**TATA-box binding protein associated factor 15 (TAF15) in Bos taurus**

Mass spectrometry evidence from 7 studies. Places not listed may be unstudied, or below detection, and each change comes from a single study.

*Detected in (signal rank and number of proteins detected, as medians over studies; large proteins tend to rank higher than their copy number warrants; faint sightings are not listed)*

blastocyst; rank 800 of 2300 (1 study)
myoblasts; rank 1400 of 4800 (1 study)
testis; rank 2200 of 4400 (1 study)
kidney; rank 2500 of 5200 (1 study)
MDBK cells (Bos taurus with Caprine alphaherpesvirus 1); rank 2000 of 3100 (1 study)
MDBK cells; rank 2100 of 3100 (1 study)
anterior pituitary; rank 2300 of 3800 (1 study)
granulosa cells; rank 2900 of 4100 (1 study)

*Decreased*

conventional differentiation medium vs undifferentiated myoblasts in myoblast medium [primary bovine myoblast lines derived from skeletal muscle and expanded in culture]: 1.4-fold (n=2)